# PE 20:0_20:4

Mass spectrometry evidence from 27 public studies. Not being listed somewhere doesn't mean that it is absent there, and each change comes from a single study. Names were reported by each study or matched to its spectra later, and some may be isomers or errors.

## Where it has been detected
- liver (Mus musculus); 4 studies
- left ventricle (Homo sapiens); 2 studies
- Hep3B cells (Homo sapiens); 2 studies
- heart (Mus musculus); 2 studies
- basal ganglia (Mus musculus); 2 studies
- cerebellum (Mus musculus); 2 studies
- cerebral cortex (Mus musculus); 2 studies
- hippocampus (Mus musculus); 2 studies
- hypothalamus (Mus musculus); 2 studies
- medulla (Mus musculus); 2 studies
- midbrain (Mus musculus); 2 studies
- olfactory bulb (Mus musculus); 2 studies
- pons (Mus musculus); 2 studies
- thalamus (Mus musculus); 2 studies
- blood plasma (Mus musculus); 2 studies
- 17CM98 cells (Canis lupus familiaris); 1 study
- Abram cells (Canis lupus familiaris); 1 study
- Angus cells (Canis lupus familiaris); 1 study
- Bliley cells (Canis lupus familiaris); 1 study
- C2 cells (Canis lupus familiaris); 1 study
- CML10C2 cells (Canis lupus familiaris); 1 study
- CML6M cells (Canis lupus familiaris); 1 study
- CMT12 cells (Canis lupus familiaris); 1 study
- CMT27 cells (Canis lupus familiaris); 1 study
- CTAC cells (Canis lupus familiaris); 1 study
- Cindy-HSA cells (Canis lupus familiaris); 1 study
- D17 cells (Canis lupus familiaris); 1 study
- DH82 cells (Canis lupus familiaris); 1 study
- Den-HSA cells (Canis lupus familiaris); 1 study
- Gracie cells (Canis lupus familiaris); 1 study
- HMPOS cells (Canis lupus familiaris); 1 study
- Kinsey cells (Canis lupus familiaris); 1 study
- McKinley cells (Canis lupus familiaris); 1 study
- Moresco cells (Canis lupus familiaris); 1 study
- Nike cells (Canis lupus familiaris); 1 study
- OS24 cells (Canis lupus familiaris); 1 study
- OSA8 cells (Canis lupus familiaris); 1 study
- PARKS cells (Canis lupus familiaris); 1 study
- SB cells (Canis lupus familiaris); 1 study
- STSA-1 cells (Canis lupus familiaris); 1 study
- Tyler1 cells (Canis lupus familiaris); 1 study
- Tyler2 cells (Canis lupus familiaris); 1 study
- Yamane cells (Canis lupus familiaris); 1 study
- whole body (Haemonchus contortus); 1 study
- tongue (Homo sapiens); 1 study
- subcutaneous adipose tissue (Homo sapiens); 1 study
- visceral adipose tissue (Homo sapiens); 1 study
- A549 cells (Homo sapiens); 1 study
- A549 cells (Homo sapiens with Rickettsia parkeri); 1 study
- blood plasma (Homo sapiens); 1 study
- MIA PaCa-2 cells (Homo sapiens); 1 study
- HT-1080 cells (Homo sapiens); 1 study
- adrenal gland (Mus musculus); 1 study
- kidney (Mus musculus); 1 study
- small intestine (Mus musculus); 1 study
- heart ventricle (Mus musculus); 1 study
- liver tumor (Mus musculus); 1 study
- mPDAC1 cells (Mus musculus); 1 study
- pancreatic cancer cells (Mus musculus); 1 study
- bone marrow-derived macrophages (Mus musculus); 1 study
- kidney (Rattus norvegicus); 1 study
- liver (Rattus norvegicus); 1 study
- brown adipose tissue (Rattus norvegicus); 1 study

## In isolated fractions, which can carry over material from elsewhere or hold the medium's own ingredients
- skeletal muscle, mitochondria (Homo sapiens); 1 study
- kidney cortex, mitochondria (Rattus norvegicus); 1 study

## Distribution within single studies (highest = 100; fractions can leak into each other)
- Mus musculus: hippocampus 100, olfactory bulb 99, cerebral cortex 93, basal ganglia 51, down to cerebellum 9

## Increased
- dilated cardiomyopathy vs non-transgenic, both on standard chow — ventricles of 26-week-old female mice — 1.7× (n=8)
- lipid-depleted vs lipid-replete serum, in RPMI — KrasG12D; Trp53-null mouse pancreatic ductal adenocarcinoma cells (mPDAC1) cultured in RPMI-1640 — 2.2× (n=3)
- lipid-depleted vs lipid-replete serum, in TIFM — KrasG12D; Trp53-null mouse pancreatic ductal adenocarcinoma cells (mPDAC1) cultured in TIFM — 2.6× (n=3)

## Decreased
- alkylglycerol diet vs standard chow, in dilated cardiomyopathy — blood plasma of 26-week-old female mice — 1.9× (n=7)
- alkylglycerol diet vs standard chow, in dilated cardiomyopathy — blood plasma of 26-week-old male mice — 2× (n=8)
- streptozotocin-induced diabetes (16 weeks) vs non-diabetic vehicle — blood plasma of adult male FVB/NJ mice — 1.5× (n=6)
- alkylglycerol diet vs standard chow, in non-transgenic mice — ventricles of 26-week-old male mice — 1.8× (n=7)
- Fads2 knockout vs wild type — kidney of 8-10 week old male C57BL/6J mice — 1.9× (n=3)
- Fads2 knockout vs wild type — liver of 8-10 week old male C57BL/6J mice — 7.6× (n=3)
- THRB knockout vs THRB heterozygous control, time points pooled — liver of 2-3 month old male mice — 1.6× (n=18)
- SART1 knockout liver tumors vs wild type liver, at 18 months — liver tumors of male Alb-Cre mice aged 18 months vs livers of male Alb-Cre mice aged 18 months — 5× (n=3)
- arginine supplementation (1.149 mM) vs none, in TIFM with lipid-replete serum — KrasG12D; Trp53-null mouse pancreatic ductal adenocarcinoma cells (mPDAC1) cultured in TIFM supplemented with 1.149 mM arginine vs KrasG12D; Trp53-null mouse pancreatic ductal adenocarcinoma cells (mPDAC1) cultured in TIFM — 2× (n=3)
- obese vs lean, subcutaneous depot — subcutaneous white adipose tissue pools from humans — 2.5× (n=3)
- dnPI3K transgene (homozygous) vs non-transgenic, males — ventricles of approximately 20-week-old male FVB/N mice — 1.6× (n=7)

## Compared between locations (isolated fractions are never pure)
- cerebellum vs cerebral cortex — brain regions of 92-week-old wild-type C57BL/6N mice — 5.6× lower (n=16)